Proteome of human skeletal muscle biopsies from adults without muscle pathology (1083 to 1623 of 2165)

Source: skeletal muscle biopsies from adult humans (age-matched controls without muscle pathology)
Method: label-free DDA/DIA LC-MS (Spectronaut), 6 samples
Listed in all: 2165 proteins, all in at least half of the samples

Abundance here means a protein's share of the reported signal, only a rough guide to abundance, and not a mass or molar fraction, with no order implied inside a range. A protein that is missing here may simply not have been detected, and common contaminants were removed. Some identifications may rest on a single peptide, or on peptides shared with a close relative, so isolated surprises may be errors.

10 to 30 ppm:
Acyl-coenzyme A thioesterase 2, mitochondrial (ACOT2)
Acyl-coenzyme A thioesterase 9, mitochondrial (ACOT9)
Medium-chain acyl-CoA ligase ACSF2, mitochondrial (ACSF2)
Methylmalonate-semialdehyde/malonate-semialdehyde dehydrogenase [acylating], mitochondrial (ALDH6A1)
Alpha-aminoadipic semialdehyde dehydrogenase (ALDH7A1)
Alpha-protein kinase 3 (ALPK3)
Serum amyloid P-component (APCS)
Actin-related protein 2/3 complex subunit 5-like protein (ARPC5L)
Autophagy-related protein 2 homolog B (ATG2B)
Basal cell adhesion molecule (BCAM)
Calpain-2 catalytic subunit (CAPN2)
Catalase (CAT)
T-complex protein 1 subunit zeta (CCT6A)
Cold-inducible RNA-binding protein (CIRBP)
Collagen alpha-6(VI) chain (COL6A6)
COP9 signalosome complex subunit 3 (COPS3)
COP9 signalosome complex subunit 5 (COPS5)
COP9 signalosome complex subunit 6 (COPS6)
Cytochrome c oxidase subunit 7A2, mitochondrial (COX7A2)
Cathepsin B (CTSB)
Neutrophil defensin 1 (DEFA1/DEFA3)
Dehydrogenase/reductase SDR family member 7C (DHRS7C)
Bifunctional glutamate/proline--tRNA ligase (EPRS1)
RNA-binding protein EWS (EWSR1)
Phenylalanine--tRNA ligase beta subunit (FARSB)
Fibulin-5 (FBLN5)
Fructosamine-3-kinase (FN3K)
Ras GTPase-activating protein-binding protein 2 (G3BP2)
Glutaredoxin-3 (GLRX3)
Histone H2A type 2-B (H2AC21)
Histone H2AX (H2AX)
Vigilin (HDLBP)
Adenosine 5'-monophosphoramidase HINT3 (HINT3)
High mobility group protein B1 (HMGB1)
Sarcoplasmic reticulum histidine-rich calcium-binding protein (HRC)
Immunoglobulin heavy variable 3-74 (IGHV3-74)
Alpha-ketoglutarate dehydrogenase component 4 (KGD4)
Kelch-like protein 31 (KLHL31)
Microtubule-associated protein RP/EB family member 2 (MAPRE2)
Methylmalonyl-CoA epimerase, mitochondrial (MCEE)
NAD-dependent malic enzyme, mitochondrial (ME2)
Malectin (MLEC)
Unconventional myosin-XVIIIa (MYO18A)
Neutral cholesterol ester hydrolase 1 (NCEH1)
NLR family member X1 (NLRX1)
Ribosyldihydronicotinamide dehydrogenase [quinone] (NQO2)
Pyridoxal kinase (PDXK)
Proteolipid protein 2 (PLP2)
Pyridoxal phosphate homeostasis protein (PLPBP)
Protein phosphatase 1A (PPM1A)
Glucosidase 2 subunit beta (PRKCSH)
Ras-related protein Rab-1B (RAB1B)
Retinol dehydrogenase 13 (RDH13)
Large ribosomal subunit protein eL33 (RPL35A)
Large ribosomal subunit protein eL39 (RPL39/RPL39P5)
Large ribosomal subunit protein uL6 (RPL9)
Ribosomal L1 domain-containing protein 1 (RSL1D1)
RNA 3'-terminal phosphate cyclase (RTCA)
Protein S100-A10 (S100A10)
Protein S100-A13 (S100A13)
Serine/arginine-rich splicing factor 5 (SRSF5)
Stomatin-like protein 2, mitochondrial (STOML2)
Sulfite oxidase, mitochondrial (SUOX)
Supervillin (SVIL)
Mitochondrial import inner membrane translocase subunit Tim21 (TIMM21)
Tensin-1 (TNS1)
Translocator protein (TSPO)
Ubiquitin-fold modifier 1 (UFM1)
Vesicle-associated membrane protein 3 (VAMP3)

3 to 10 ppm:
Alpha-1B-glycoprotein (A1BG)
Alanyl-tRNA editing protein Aarsd1 (AARSD1)
L-aminoadipate-semialdehyde dehydrogenase-phosphopantetheinyl transferase (AASDHPPT)
ATP-binding cassette sub-family E member 1 (ABCE1)
ATP-binding cassette sub-family F member 1 (ABCF1)
Palmitoyl-protein thioesterase ABHD10, mitochondrial (ABHD10)
3-ketoacyl-CoA thiolase, peroxisomal (ACAA1)
Short/branched chain specific acyl-CoA dehydrogenase, mitochondrial (ACADSB)
Actin, cytoplasmic 2 (ACTG1)
Actin-related protein 2 (ACTR2)
Actin-related protein 3 (ACTR3)
Hydroxyacid-oxoacid transhydrogenase, mitochondrial (ADHFE1)
Acireductone dioxygenase (ADI1)
Adiponectin (ADIPOQ)
1-acyl-sn-glycerol-3-phosphate acyltransferase gamma (AGPAT3)
Angiotensinogen (AGT)
S-adenosylhomocysteine hydrolase-like protein 1 (AHCYL1/AHCYL2)
Activator of 90 kDa heat shock protein ATPase homolog 1 (AHSA1)
Aminoacyl tRNA synthase complex-interacting multifunctional protein 2 (AIMP2)
Aldo-keto reductase family 1 member B15 (AKR1B15)
RAC-beta serine/threonine-protein kinase (AKT2)
Aldehyde dehydrogenase X, mitochondrial (ALDH1B1)
THO complex subunit 4 (ALYREF)
Ankyrin-2 (ANK2)
Acidic leucine-rich nuclear phosphoprotein 32 family member A (ANP32A)
Annexin A1 (ANXA1)
AP-2 complex subunit beta (AP2B1)
Apolipoprotein E (APOE)
Beta-2-glycoprotein 1 (APOH)
DCC-interacting protein 13-alpha (APPL1)
Adenine phosphoribosyltransferase (APRT)
Rho GDP-dissociation inhibitor 2 (ARHGDIB)
ADP-ribosylation factor-like protein 8B (ARL8B)
Armadillo repeat-containing protein 1 (ARMC1)
Damage-control phosphatase ARMT1 (ARMT1)
Actin-related protein 2/3 complex subunit 2 (ARPC2)
Argininosuccinate synthase (ASS1)
Sodium/potassium-transporting ATPase subunit alpha-1 (ATP1A1)
Plasma membrane calcium-transporting ATPase 2 (ATP2B2)
Plasma membrane calcium-transporting ATPase 4 (ATP2B4)
Calcium-transporting ATPase type 2C member 2 (ATP2C2)
ATP synthase peripheral stalk subunit F6, mitochondrial (ATP5PF)
V-type proton ATPase subunit B, brain isoform (ATP6V1B2)
Zinc-alpha-2-glycoprotein (AZGP1)
Barrier-to-autointegration factor (BANF1)
BolA-like protein 2 (BOLA2)
Ester hydrolase C11orf54 (C11orf54)
Complement C1q subcomponent subunit C (C1QC)
Complement C4-A (C4A)
Carbonic anhydrase 14 (CA14)
Carbonic anhydrase 4 (CA4)
Calcyclin-binding protein (CACYBP)
Caldesmon (CALD1)
Cullin-associated NEDD8-dissociated protein 1 (CAND1)
Calnexin (CANX)
Histone-arginine methyltransferase CARM1 (CARM1)
Calpastatin (CAST)
Caveolae-associated protein 2 (CAVIN2)
Leukocyte surface antigen CD47 (CD47)
Cell division control protein 42 homolog (CDC42)
Protein CDV3 homolog (CDV3)
Cocaine esterase (CES2)
Complement factor B (CFB)
Complement factor H (CFH)
Charged multivesicular body protein 1b (CHMP1B)
Charged multivesicular body protein 2a (CHMP2A)
Charged multivesicular body protein 4b (CHMP4B)
Calcineurin B homologous protein 1 (CHP1)
Cartilage intermediate layer protein 1 (CILP)
Cartilage intermediate layer protein 2 (CILP2)
Chloride intracellular channel protein 1 (CLIC1)
UMP-CMP kinase (CMPK1)
Cardiomyopathy-associated protein 5 (CMYA5)
CCHC-type zinc finger nucleic acid binding protein (CNBP)
Cytosolic non-specific dipeptidase (CNDP2)
CCR4-NOT transcription complex subunit 6-like (CNOT6L)
CB1 cannabinoid receptor-interacting protein 1 (CNRIP1)
Cytochrome c oxidase assembly factor 3 homolog, mitochondrial (COA3)
Cytochrome c oxidase assembly factor 6 homolog (COA6)
Protein cordon-bleu (COBL)
COP9 signalosome complex subunit 4 (COPS4)
Cytochrome c oxidase subunit 7B, mitochondrial (COX7B)
Ceruloplasmin (CP)
Copine-1 (CPNE1)
Carnitine O-palmitoyltransferase 2, mitochondrial (CPT2)
Crk-like protein (CRKL)
Cold shock domain-containing protein E1 (CSDE1)
C-terminal-binding protein 1 (CTBP1)
Cathepsin G (CTSG)
Cullin-1 (CUL1)
Cullin-3 (CUL3)
Cullin-4A (CUL4A)
Copper homeostasis protein cutC homolog (CUTC)
Cytochrome b5 type B (CYB5B)
Cysteine-rich and transmembrane domain-containing protein 1 (CYSTM1)
Dystroglycan 1 (DAG1)
DAZ-associated protein 1 (DAZAP1)
DCN1-like protein 1 (DCUN1D1)
DNA damage-binding protein 1 (DDB1)
DDRGK domain-containing protein 1 (DDRGK1)
ATP-dependent RNA helicase DDX19A (DDX19A)
ATP-dependent RNA helicase DDX3X (DDX3X)
Probable ATP-dependent RNA helicase DDX5 (DDX5)
DENN domain-containing protein 3 (DENND3)
Derlin-1 (DERL1)
ATP synthase subunit s, mitochondrial (DMAC2L)
DnaJ homolog subfamily A member 4 (DNAJA4)
DnaJ homolog subfamily C member 11 (DNAJC11)
Aspartyl aminopeptidase (DNPEP)
Dipeptidyl peptidase 3 (DPP3)
Dipeptidyl peptidase 2 (DPP7)
Developmentally-regulated GTP-binding protein 2 (DRG2)
Endothelial differentiation-related factor 1 (EDF1)
Eukaryotic translation initiation factor 1 (EIF1)
Eukaryotic translation initiation factor 2 subunit 2 (EIF2S2)
Eukaryotic translation initiation factor 2 subunit 3 (EIF2S3)
Eukaryotic translation initiation factor 3 subunit A (EIF3A)
Eukaryotic translation initiation factor 3 subunit B (EIF3B)
Eukaryotic translation initiation factor 3 subunit C (EIF3C)
Eukaryotic translation initiation factor 3 subunit G (EIF3G)
Eukaryotic translation initiation factor 3 subunit I (EIF3I)
Eukaryotic translation initiation factor 3 subunit J (EIF3J)
Eukaryotic translation initiation factor 3 subunit K (EIF3K)
Eukaryotic translation initiation factor 3 subunit L (EIF3L)
Eukaryotic translation initiation factor 4 gamma 1 (EIF4G1)
Eukaryotic translation initiation factor 4 gamma 2 (EIF4G2)
Eukaryotic translation initiation factor 4H (EIF4H)
Elongin-C (ELOC)
ER membrane protein complex subunit 3 (EMC3)
Endoplasmic reticulum membrane protein complex subunit 7 (EMC7)
Emerin (EMD)
Echinoderm microtubule-associated protein-like 1 (EML1)
Enolase-phosphatase E1 (ENOPH1)
Protein 4.2 (EPB42)
Mammalian ependymin-related protein 1 (EPDR1)
Epidermal growth factor receptor substrate 15-like 1 (EPS15L1)
Extended synaptotagmin-1 (ESYT1)
Eukaryotic peptide chain release factor subunit 1 (ETF1)
Ezrin (EZR)
Prothrombin (F2)
Oxaloacetate tautomerase FAHD2A, mitochondrial (FAHD2A)
Phenylalanine--tRNA ligase alpha subunit (FARSA)
rRNA 2'-O-methyltransferase fibrillarin (FBL)
Fibulin-1 (FBLN1)
Fibulin-2 (FBLN2)
Fermitin family homolog 2 (FERMT2)
Peptidyl-prolyl cis-trans isomerase FKBP2 (FKBP2)
Peptidyl-prolyl cis-trans isomerase FKBP3 (FKBP3)
Flotillin-1 (FLOT1)
Protein farnesyltransferase/geranylgeranyltransferase type-1 subunit alpha (FNTA)
Fibronectin type III and SPRY domain-containing protein 2 (FSD2)
RNA-binding protein FUS (FUS)
RNA-binding protein FXR1 (FXR1)
Gamma-aminobutyric acid receptor-associated protein-like 2 (GABARAPL2)
Neutral alpha-glucosidase AB (GANAB)
Glycine--tRNA ligase (GARS1)
Vitamin D-binding protein (GC)
Glutaryl-CoA dehydrogenase, mitochondrial (GCDH)
Glutamate--cysteine ligase regulatory subunit (GCLM)
ATPase GET3 (GET3)
GMP reductase 1 (GMPR)
Guanine nucleotide-binding protein G(i) subunit alpha-2 (GNAI2)
Guanine nucleotide-binding protein G(s) subunit alpha isoforms short (GNAS)
Guanine nucleotide-binding protein G(I)/G(S)/G(T) subunit beta-2 (GNB2)
Glucosamine-6-phosphate deaminase 1 (GNPDA1)
COP9 signalosome complex subunit 1 (GPS1)
Glutathione peroxidase 3 (GPX3)
G-rich sequence factor 1 (GRSF1)
Eukaryotic peptide chain release factor GTP-binding subunit ERF3A (GSPT1)
Glutathione synthetase (GSS)
Glutathione S-transferase Mu 1 (GSTM1)
Histone H1.10 (H1-10)
Histone H1.5 (H1-5)
Histone H2A.Z (H2AZ1/H2AZ2)
Very-long-chain (3R)-3-hydroxyacyl-CoA dehydratase 1 (HACD1)
5'-deoxynucleotidase HDDC2 (HDDC2)
Haloacid dehalogenase-like hydrolase domain-containing protein 2 (HDHD2)
Haloacid dehalogenase-like hydrolase domain-containing 5 (HDHD5)
HLA class I histocompatibility antigen, B alpha chain (HLA-B)
HLA class II histocompatibility antigen, DRB1 beta chain (HLA-DRB1)
Heterogeneous nuclear ribonucleoprotein A0 (HNRNPA0)
Heterogeneous nuclear ribonucleoprotein A1 (HNRNPA1)
Heterogeneous nuclear ribonucleoprotein H (HNRNPH1)
Heterogeneous nuclear ribonucleoprotein H3 (HNRNPH3)
Heterogeneous nuclear ribonucleoprotein M (HNRNPM)
Heterogeneous nuclear ribonucleoprotein U-like protein 2 (HNRNPUL2)
Heterochromatin protein 1-binding protein 3 (HP1BP3)
Very-long-chain 3-oxoacyl-CoA reductase (HSD17B12)
Peroxisomal multifunctional enzyme type 2 (HSD17B4)
Heat shock 70 kDa protein 12B (HSPA12B)
Serine protease HTRA2, mitochondrial (HTRA2)
E3 ubiquitin-protein ligase HUWE1 (HUWE1)
Hypoxia up-regulated protein 1 (HYOU1)
Isoleucine--tRNA ligase, mitochondrial (IARS2)
Iron-sulfur cluster assembly factor IBA57, mitochondrial (IBA57)
Insulin-degrading enzyme (IDE)
Immunoglobulin heavy constant gamma 3 (IGHG3)
Immunoglobulin heavy variable 3-15 (IGHV3-15)
Immunoglobulin kappa variable 2-30 (IGKV2-30)
Scaffold protein ILK (ILK)
Importin-5 (IPO5)
Ras GTPase-activating-like protein IQGAP1 (IQGAP1)
Isochorismatase domain-containing protein 1 (ISOC1)
Integrin alpha-7 (ITGA7)
Integrin beta-1 (ITGB1)
Inter-alpha-trypsin inhibitor heavy chain H5 (ITIH5)
Far upstream element-binding protein 2 (KHSRP)
Importin subunit alpha-4 (KPNA3)
Kynurenine--oxoglutarate transaminase 1 (KYAT1)
Endoribonuclease LACTB2 (LACTB2)
Laminin subunit alpha-4 (LAMA4)
Laminin subunit alpha-5 (LAMA5)
Laminin subunit beta-1 (LAMB1)
LIM and SH3 domain protein 1 (LASP1)
Probable D-lactate dehydrogenase, mitochondrial (LDHD)
LIM and calponin homology domains-containing protein 1 (LIMCH1)
LIM and senescent cell antigen-like-containing domain protein 1 (LIMS1)
Protein ERGIC-53 (LMAN1)
LIM domain only protein 7 (LMO7)
Leiomodin-2 (LMOD2)
Endoplasmic reticulum junction formation protein lunapark (LNPK)
Lysophospholipid acyltransferase 5 (LPCAT3)
Alpha-2-macroglobulin receptor-associated protein (LRPAP1)
Leucine-rich repeat-containing protein 59 (LRRC59)
Lanosterol synthase (LSS)
Lysozyme C (LYZ)
Dual specificity mitogen-activated protein kinase kinase 1 (MAP2K1)
Dual specificity mitogen-activated protein kinase kinase 3 (MAP2K3)
Microtubule-associated protein 4 (MAP4)
Mitogen-activated protein kinase kinase kinase kinase 4 (MAP4K4/MINK1/TNIK)
Mitogen-activated protein kinase 14 (MAPK14)
S-adenosylmethionine synthase isoform type-2 (MAT2A)
Mitochondrial antiviral-signaling protein (MAVS)
Methylcrotonoyl-CoA carboxylase subunit alpha, mitochondrial (MCCC1)
Methyl-CpG-binding protein 2 (MECP2)
Methyltransferase-like 26 (METTL26)
Microfibrillar-associated protein 5 (MFAP5)
Corrinoid adenosyltransferase MMAB (MMAB)
Methylmalonyl-CoA mutase, mitochondrial (MMUT)
3-mercaptopyruvate sulfurtransferase (MPST)
Large ribosomal subunit protein bL12m (MRPL12)
Large ribosomal subunit protein bL17m (MRPL17)
Large ribosomal subunit protein bL19m (MRPL19)
Large ribosomal subunit protein mL37 (MRPL37)
Large ribosomal subunit protein mL40 (MRPL40)
Small ribosomal subunit protein mS27 (MRPS27)
Small ribosomal subunit protein mS34 (MRPS34)
Small ribosomal subunit protein uS9m (MRPS9)
Moesin (MSN)
S-methyl-5'-thioadenosine phosphorylase (MTAP)
Mitochondrial amidoxime reducing component 2 (MTARC2)
Myotrophin (MTPN)
Myosin-14 (MYH14)
Myosin regulatory light polypeptide 9 (MYL9)
N-alpha-acetyltransferase 50 (NAA50)
N-acetyl-D-glucosamine kinase (NAGK)
N-acetylneuraminate-9-phosphate synthase (NANS)
Nucleosome assembly protein 1-like 1 (NAP1L1)
Asparagine--tRNA ligase, cytoplasmic (NARS1)
ATP-dependent (S)-NAD(P)H-hydrate dehydratase (NAXD)
NADH dehydrogenase [ubiquinone] 1 alpha subcomplex subunit 3 (NDUFA3)
NADH dehydrogenase [ubiquinone] 1 beta subcomplex subunit 8, mitochondrial (NDUFB8)
Nestin (NES)
NHL repeat-containing protein 2 (NHLRC2)
Protein Niban 1 (NIBAN1)
NIF3-like protein 1 (NIF3L1)
Protein NipSnap homolog 3A (NIPSNAP3A)
Deaminated glutathione amidase (NIT1)
Omega-amidase NIT2 (NIT2)
Neurolysin, mitochondrial (NLN)
Probable aminopeptidase NPEPL1 (NPEPL1)
Nuclear protein localization protein 4 homolog (NPLOC4)
Vesicle-fusing ATPase (NSF)
5'(3')-deoxyribonucleotidase, cytosolic type (NT5C)
Cancer-related nucleoside-triphosphatase (NTPCR)
Cytosolic Fe-S cluster assembly factor NUBP2 (NUBP2)
Metalloendopeptidase OMA1, mitochondrial (OMA1)
Dynamin-like GTPase OPA1, mitochondrial (OPA1)
Optic atrophy 3 protein (OPA3)
5-oxoprolinase (OPLAH)
Oxysterol-binding protein 1 (OSBP)
Succinyl-CoA:3-ketoacid coenzyme A transferase 1, mitochondrial (OXCT1)
Polyadenylate-binding protein 4 (PABPC4)
Platelet-activating factor acetylhydrolase IB subunit beta (PAFAH1B1)
Platelet-activating factor acetylhydrolase IB subunit alpha2 (PAFAH1B2)
Serine/threonine-protein kinase PAK 2 (PAK2)
Palladin (PALLD)
Palmdelphin (PALMD)
4'-phosphopantetheine phosphatase (PANK4)
Poly [ADP-ribose] polymerase 1 (PARP1)
Beta-parvin (PARVB)
Photoreceptor cilium actin regulator (PCARE)
Ethanolamine-phosphate cytidylyltransferase (PCYT2)
Programmed cell death protein 5 (PDCD5)
Protein disulfide-isomerase A6 (PDIA6)
[Pyruvate dehydrogenase (acetyl-transferring)] kinase isozyme 2, mitochondrial (PDK2)
Prefoldin subunit 2 (PFDN2)
6-phosphogluconolactonase (PGLS)
Glucose 1,6-bisphosphate synthase (PGM2L1)
PITH domain-containing protein 1 (PITHD1)
Pyruvate kinase PKLR (PKLR)
Phospholipase A-2-activating protein (PLAA)
Plastin-3 (PLS3)
Pyridoxine-5'-phosphate oxidase (PNPO)
Polyribonucleotide nucleotidyltransferase 1, mitochondrial (PNPT1)
Inorganic pyrophosphatase 2, mitochondrial (PPA2)
Peptidyl-prolyl cis-trans isomerase B (PPIB)
Peptidyl-prolyl cis-trans isomerase F, mitochondrial (PPIF)
Peptidyl-prolyl cis-trans isomerase-like 1 (PPIL1)
Protein phosphatase 1 regulatory subunit 12B (PPP1R12B)
Protein phosphatase 1 regulatory subunit 14B (PPP1R14B)
Protein phosphatase 1 regulatory subunit 3A (PPP1R3A)
Protein phosphatase 1 regulatory subunit 7 (PPP1R7)
Serine/threonine-protein phosphatase 2A 56 kDa regulatory subunit alpha isoform (PPP2R5A)
Guanine nucleotide-exchange factor SEC12 (PREB)
5'-AMP-activated protein kinase subunit beta-2 (PRKAB2)
Ribose-phosphate pyrophosphokinase 1 (PRPS1)
Peroxiredoxin-like 2A (PRXL2A)
26S proteasome non-ATPase regulatory subunit 1 (PSMD1)
26S proteasome non-ATPase regulatory subunit 12 (PSMD12)
26S proteasome non-ATPase regulatory subunit 4 (PSMD4)
26S proteasome non-ATPase regulatory subunit 5 (PSMD5)
26S proteasome non-ATPase regulatory subunit 6 (PSMD6)
Small ribosomal subunit protein mS39 (PTCD3)
Prostaglandin E synthase 3 (PTGES3)
Prostaglandin reductase 2 (PTGR2)
Prostaglandin reductase 3 (PTGR3)
Prothymosin alpha (PTMA)
Pseudouridine-5'-phosphatase (PUDP)
Transcriptional activator protein Pur-alpha (PURA)
Transcriptional regulator protein Pur-beta (PURB)
Ras-related protein Rab-18 (RAB18)
Ras-related protein Rab-40B (RAB40B)
RNA-binding protein Raly (RALY)
RNA-binding protein 24 (RBM24/RBM38)
RNA-binding protein 3 (RBM3)
Receptor expression-enhancing protein 5 (REEP5)
Regulator of microtubule dynamics protein 1 (RMDN1)
Aminopeptidase B (RNPEP)
Reactive oxygen species modulator 1 (ROMO1)
Large ribosomal subunit protein uL16 (RPL10)
Large ribosomal subunit protein eL20 (RPL18A)
Large ribosomal subunit protein uL14 (RPL23)
Large ribosomal subunit protein eL30 (RPL30)
Ribosomal protein eL42-like (RPL36AL)
Large ribosomal subunit protein eL43 (RPL37A)
Ribosomal protein uL3-like (RPL3L)
Large ribosomal subunit protein uL18 (RPL5)
Large ribosomal subunit protein P1 (RPLP1)
Small ribosomal subunit protein uS19 (RPS15)
Small ribosomal subunit protein eS17 (RPS17)
Small ribosomal subunit protein eS21 (RPS21)
Small ribosomal subunit protein uS7 (RPS5)
GTP-binding protein RAD (RRAD)
Ras-related protein R-Ras2 (RRAS2)
RNA-splicing ligase RtcB homolog (RTCB)
Protein S100-A8 (S100A8)
Protein S100-A9 (S100A9)
Serine--tRNA ligase, cytoplasmic (SARS1)
Lysosome membrane protein 2 (SCARB2)
Sterol carrier protein 2 (SCP2)
Secernin-2 (SCRN2)
Secernin-3 (SCRN3)
Epimerase family protein SDR39U1 (SDR39U1)
Protein SEC13 homolog (SEC13)
Vesicle-trafficking protein SEC22b (SEC22B)
Protein transport protein Sec31A (SEC31A)
Protein transport protein Sec61 subunit alpha isoform 1 (SEC61A1)
Septin-10 (SEPTIN10)
Septin-2 (SEPTIN2)
Septin-7 (SEPTIN7)
Septin-9 (SEPTIN9)
SERPINE1 mRNA-binding protein 1 (SERBP1)
Serpin B9 (SERPINB9)
Antithrombin-III (SERPINC1)
Pigment epithelium-derived factor (SERPINF1)
Sestrin-1 (SESN1)
Protein SET (SET)
Histone-lysine N-methyltransferase SETD7 (SETD7)
Endophilin-B1 (SH3GLB1)
Serine hydroxymethyltransferase, cytosolic (SHMT1)
Serine hydroxymethyltransferase, mitochondrial (SHMT2)
NAD-dependent protein deacetylase sirtuin-3, mitochondrial (SIRT3)
NAD-dependent protein deacylase sirtuin-5, mitochondrial (SIRT5)
SKI family transcriptional corepressor 1 (SKOR1/SKOR2)
S-phase kinase-associated protein 1 (SKP1)
Monocarboxylate transporter 1 (SLC16A1)
Long-chain fatty acid transport protein 1 (SLC27A1)
SLC35A4 upstream open reading frame protein (SLC35A4)
Choline transporter-like protein 2 (SLC44A2)
SRA stem-loop-interacting RNA-binding protein, mitochondrial (SLIRP)
Essential MCU regulator, mitochondrial (SMDT1)
Small nuclear ribonucleoprotein E (SNRPE)
Beta-1-syntrophin (SNTB1)
NHP2-like protein 1 (SNU13)
Sorting nexin-5 (SNX5)
Extracellular superoxide dismutase [Cu-Zn] (SOD3)
Signal peptidase complex subunit 3 (SPCS3)
SPRY domain-containing protein 4 (SPRYD4)
Sequestosome-1 (SQSTM1)
Sorcin (SRI)
Signal recognition particle 14 kDa protein (SRP14)
Signal recognition particle 9 kDa protein (SRP9)
Signal recognition particle receptor subunit beta (SRPRB)
Serine/arginine-rich splicing factor 1 (SRSF1)
Serine/arginine-rich splicing factor 6 (SRSF6)
Sarcospan (SSPN)
SH3 and cysteine-rich domain-containing protein 3 (STAC3)
Stress-induced-phosphoprotein 1 (STIP1)
Serine/threonine-protein kinase 4 (STK4)
Serine-threonine kinase receptor-associated protein (STRAP)
Dolichyl-diphosphooligosaccharide--protein glycosyltransferase subunit STT3A (STT3A)
Dolichyl-diphosphooligosaccharide--protein glycosyltransferase subunit STT3B (STT3B)
Syntaxin-binding protein 3 (STXBP3)
Activated RNA polymerase II transcriptional coactivator p15 (SUB1)
Protein SGT1 homolog (SUGT1)
Surfeit locus protein 4 (SURF4)
Heterogeneous nuclear ribonucleoprotein Q (SYNCRIP)
Nesprin-2 (SYNE2)
Synaptojanin-2-binding protein (SYNJ2BP)
Translational activator of cytochrome c oxidase 1 (TACO1)
Transgelin (TAGLN)
Tubulin-specific chaperone A (TBCA)
Protein-glutamine gamma-glutamyltransferase 2 (TGM2)
Peroxynitrite isomerase THAP4 (THAP4)
Thrombospondin-4 (THBS4)
Fructose-2,6-bisphosphatase TIGAR (TIGAR)
Mitochondrial import inner membrane translocase subunit TIM44 (TIMM44)
Talin-2 (TLN2)
Calcium load-activated calcium channel (TMCO1)
Transmembrane emp24 domain-containing protein 10 (TMED10)
Transmembrane protein 126A (TMEM126A)
Transmembrane protein 14C (TMEM14C)
Transmembrane protein 230 (TMEM230)
Transmembrane protein 256 (TMEM256)
Trimeric intracellular cation channel type B (TMEM38B)
Transmembrane protein 43 (TMEM43)
Thioredoxin-related transmembrane protein 4 (TMX4)
Tenascin-X (TNXB)
Toll-interacting protein (TOLLIP)
Mitochondrial import receptor subunit TOM70 (TOMM70)
Tubulin polymerization-promoting protein family member 3 (TPPP3)
Transformer-2 protein homolog beta (TRA2B)
Cdc42-interacting protein 4 (TRIP10)
Elongation factor Ts, mitochondrial (TSFM)
Thioredoxin reductase 1, cytoplasmic (TXNRD1)
Ubiquitin-like modifier-activating enzyme 6 (UBA6)
Ubiquitin-conjugating enzyme E2 G1 (UBE2G1)
SUMO-conjugating enzyme UBC9 (UBE2I)
UBX domain-containing protein 1 (UBXN1)
Ubiquitin carboxyl-terminal hydrolase isozyme L1 (UCHL1)
Ubiquitin-fold modifier-conjugating enzyme 1 (UFC1)
Ubiquinol-cytochrome c reductase complex assembly factor 1 (UQCC1)
Cytochrome b-c1 complex subunit 6, mitochondrial (UQCRH)
Ubiquitin carboxyl-terminal hydrolase 15 (USP15)
Ubiquitin carboxyl-terminal hydrolase 5 (USP5)
Ubiquitin carboxyl-terminal hydrolase 9X (USP9X)
Vasodilator-stimulated phosphoprotein (VASP)
Prefoldin subunit 3 (VBP1)
Vitamin K epoxide reductase complex subunit 1-like protein 1 (VKORC1L1)
Vacuolar protein sorting-associated protein 35 (VPS35)
Tryptophan--tRNA ligase, cytoplasmic (WARS1)
Methylosome protein WDR77 (WDR77)
Xin actin-binding repeat-containing protein 2 (XIRP2)
Xaa-Pro aminopeptidase 1 (XPNPEP1)
Exportin-1 (XPO1)
X-ray repair cross-complementing protein 5 (XRCC5)
X-ray repair cross-complementing protein 6 (XRCC6)
Synaptobrevin homolog YKT6 (YKT6)
14-3-3 protein eta (YWHAH)
14-3-3 protein theta (YWHAQ)
Zyxin (ZYX)